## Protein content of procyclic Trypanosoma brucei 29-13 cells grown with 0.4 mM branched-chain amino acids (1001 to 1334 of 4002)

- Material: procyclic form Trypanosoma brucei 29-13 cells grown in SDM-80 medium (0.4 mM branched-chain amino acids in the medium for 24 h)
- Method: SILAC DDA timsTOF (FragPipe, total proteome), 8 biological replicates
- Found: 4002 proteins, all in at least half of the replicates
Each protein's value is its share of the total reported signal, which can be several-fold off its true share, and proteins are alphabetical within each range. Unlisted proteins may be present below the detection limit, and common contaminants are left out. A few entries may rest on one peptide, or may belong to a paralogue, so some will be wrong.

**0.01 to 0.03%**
gene	description
H2F2	REH2-associated factor 2
REH2	RNA editing associated helicase 2
Tb09.v4.0013	Retrotransposon hot spot (RHS) protein, putative
Tb10.v4.0035	
Tb10.v4.0041	PUB domain-containing protein
Tb11.02.5380	Ribosomal RNA-processing protein 44
Tb11.02.5390	RNA-editing substrate-binding complex 6 protein domain-containing protein
Tb11.v5.0223	
Tb11.v5.0235	
Tb11.v5.0254	
Tb11.v5.0268	
Tb11.v5.0271	
Tb11.v5.0274	
Tb11.v5.0275	
Tb11.v5.0342	
Tb11.v5.0500	
Tb11.v5.0563	
Tb11.v5.0624	
Tb11.v5.0963	
Tb11.v5.1063	
TB927.1.1380	Serine/threonine protein phosphatase 2a regulatory subunit, putative
TB927.1.1930	non-specific serine/threonine protein kinase
TB927.1.2210	Nucleosome assembly protein
TB927.1.3170	CHORD domain-containing protein
TB927.1.4420	ABC transporter, putative
TB927.1.4830	Phospholipase A1, putative
TB927.1.860	Transmembrane protein
Tb927.10.1070	
Tb927.10.11030	
Tb927.10.12360	
Tb927.10.13630	
Tb927.10.13730	
Tb927.10.13790	
Tb927.10.13850	
Tb927.10.13950	
Tb927.10.14130	
Tb927.10.14240	
Tb927.10.14470	
Tb927.10.14510	
Tb927.10.14530	
Tb927.10.14680	
Tb927.10.14810	
Tb927.10.14870	
Tb927.10.14930	
Tb927.10.15170	
Tb927.10.15330	
Tb927.10.15520	
Tb927.10.1990	
Tb927.10.240	
Tb927.10.2810	
Tb927.10.2980	
Tb927.10.2990	
Tb927.10.3010	
Tb927.10.3790	
Tb927.10.390	
Tb927.10.3950	
Tb927.10.4130	
Tb927.10.4280	
Tb927.10.4880	
Tb927.10.4900	
Tb927.10.5020	
Tb927.10.5050	
Tb927.10.5140	
Tb927.10.5230	
Tb927.10.5520	
Tb927.10.5880	
Tb927.10.5920	
Tb927.10.6190	
Tb927.10.6440	
Tb927.10.6640	
Tb927.10.7020	
Tb927.10.7290	
Tb927.10.7420	
Tb927.10.7690	
Tb927.10.8040	
Tb927.10.8080	
Tb927.10.840	
Tb927.10.8630	
Tb927.10.8710	
Tb927.10.8720	
Tb927.10.8780	
Tb927.10.9025	
Tb927.10.9400	
Tb927.10.9870	
Tb927.10.9900	
Tb927.10.9920	
Tb927.11.10070	
Tb927.11.10140	
Tb927.11.10300	
Tb927.11.10960	
Tb927.11.10990	
Tb927.11.11000	
Tb927.11.11260	
Tb927.11.11770	
Tb927.11.12410	
Tb927.11.12470	
Tb927.11.12940	
Tb927.11.13810	
Tb927.11.14140	
Tb927.11.1420	
Tb927.11.14220	
Tb927.11.14300	
Tb927.11.14330	
Tb927.11.14340	
Tb927.11.14380	
Tb927.11.14590	
Tb927.11.14900	
Tb927.11.15180	
Tb927.11.15450	
Tb927.11.15480	
Tb927.11.16510	
Tb927.11.16770	
Tb927.11.16830	
Tb927.11.1740	
Tb927.11.180	
Tb927.11.1820	
Tb927.11.2120	
Tb927.11.2230	
Tb927.11.2520	
Tb927.11.2530	
Tb927.11.2640	
Tb927.11.2840	
Tb927.11.3070	
Tb927.11.3280	
Tb927.11.330	
Tb927.11.3500	
Tb927.11.3710	
Tb927.11.3830	
Tb927.11.3890	
Tb927.11.3970	
Tb927.11.4360	
Tb927.11.460	
Tb927.11.4950	
Tb927.11.5000	
Tb927.11.5020	
Tb927.11.5140	
Tb927.11.540	
Tb927.11.5650	
Tb927.11.5680	
Tb927.11.5950	
Tb927.11.600	
Tb927.11.6270	
Tb927.11.6370	
Tb927.11.6430	
Tb927.11.6570	
Tb927.11.6610	
Tb927.11.6980	
Tb927.11.7150	
Tb927.11.8270	
Tb927.11.9050	
Tb927.11.9610	
Tb927.2.1560	
Tb927.2.1800	
Tb927.2.1810	
Tb927.2.2390	
Tb927.2.240	
Tb927.2.2950	
Tb927.2.2970	
Tb927.2.3580	
Tb927.2.4580	
Tb927.2.4810	
Tb927.2.4850	
Tb927.2.4930	
Tb927.2.510	
Tb927.2.5660	
Tb927.2.5760	
Tb927.2.5810	
Tb927.3.1110	
Tb927.3.1240	
Tb927.3.1300	
Tb927.3.1350	
Tb927.3.1900	
Tb927.3.2050	
Tb927.3.2220	
Tb927.3.2440	
Tb927.3.2470	
Tb927.3.3170	
Tb927.3.3280	
Tb927.3.3590	
Tb927.3.3670	
Tb927.3.3970	
Tb927.3.4270	
Tb927.3.4390	
Tb927.3.4600	
Tb927.3.4920	
Tb927.3.4970	
Tb927.3.5090	
Tb927.4.1020	
Tb927.4.1330	
Tb927.4.1680	
Tb927.4.2110	
Tb927.4.2260	
Tb927.4.2670	
Tb927.4.360	
Tb927.4.410	
Tb927.4.4210	
Tb927.4.430	
Tb927.4.4950	
Tb927.4.4990	
Tb927.5.1120	
Tb927.5.1150	
Tb927.5.1160	
Tb927.5.1250	
Tb927.5.1700	
Tb927.5.1880	Ecotin-like protein 2
Tb927.5.2140	
Tb927.5.2160	
Tb927.5.3450	
Tb927.5.3900	
Tb927.5.3970	
Tb927.5.4350	
Tb927.5.550	
Tb927.5.590	
Tb927.5.760	
Tb927.5.780	
Tb927.5.950	
Tb927.5.960	
Tb927.6.1290	
Tb927.6.1610	
Tb927.6.1770	
Tb927.6.1800	
Tb927.6.1950	
Tb927.6.2210	
Tb927.6.2270	
Tb927.6.2490	
Tb927.6.2510	
Tb927.6.2840	
Tb927.6.3870	
Tb927.6.4140	
Tb927.6.4320	
Tb927.6.4410	S-adenosylmethionine decarboxylase proenzyme
Tb927.6.4750	
Tb927.6.4950	
Tb927.6.5030	
Tb927.6.5080	
Tb927.6.630	
Tb927.6.670	
Tb927.7.1060	
Tb927.7.1080	
Tb927.7.1170	
Tb927.7.1790	
Tb927.7.2070	
Tb927.7.2190	
Tb927.7.2410	
Tb927.7.2440	
Tb927.7.270	
Tb927.7.3050	
Tb927.7.3880	
Tb927.7.3940	
Tb927.7.4340	
Tb927.7.4670	
Tb927.7.5110	
Tb927.7.5480	
Tb927.7.5660	
Tb927.7.5790	
Tb927.7.640	
Tb927.7.6890	
Tb927.7.6970	
Tb927.7.7050	
Tb927.7.930	
Tb927.7.990	
Tb927.8.1160	
Tb927.8.1210	
Tb927.8.1420	
Tb927.8.1750	Anamorsin homolog
Tb927.8.1980	
Tb927.8.2070	
Tb927.8.2210	
Tb927.8.2550	
Tb927.8.4050	
Tb927.8.4390	
Tb927.8.4400	
Tb927.8.4450	
Tb927.8.4640	
Tb927.8.5120	
Tb927.8.5640	
Tb927.8.6230	
Tb927.8.6330	
Tb927.8.6430	
Tb927.8.6440	
Tb927.8.6640	
Tb927.8.6770	
Tb927.8.7170	
Tb927.8.7340	
Tb927.8.7380	
Tb927.8.7950	
Tb927.8.820	
Tb927.8.8300	
Tb927.9.10250	
Tb927.9.10530	
Tb927.9.10570	
Tb927.9.10690	
Tb927.9.10790	
Tb927.9.10830	
Tb927.9.11050	
Tb927.9.11220	
Tb927.9.11720	
Tb927.9.11840	
Tb927.9.11850	
Tb927.9.12200	
Tb927.9.12290	
Tb927.9.12300	
Tb927.9.13280	
Tb927.9.13320	
Tb927.9.1350	
Tb927.9.13970	
Tb927.9.14240	
Tb927.9.15000	
Tb927.9.15070	
Tb927.9.15330	
Tb927.9.1960	
Tb927.9.2320	
Tb927.9.2520	
Tb927.9.3630	
Tb927.9.3760	
Tb927.9.4390	
Tb927.9.4500	
Tb927.9.5460	
Tb927.9.5520	
Tb927.9.5590	
Tb927.9.5960	
Tb927.9.6130	
Tb927.9.6460	
Tb927.9.6870	
Tb927.9.7000	
Tb927.9.7070	
Tb927.9.7470	
Tb927.9.7670	
Tb927.9.8200	
Tb927.9.8260	
Tb927.9.9730	
Tb927.9.9860	
Tb927.9.9870	
Tb927.9.9940	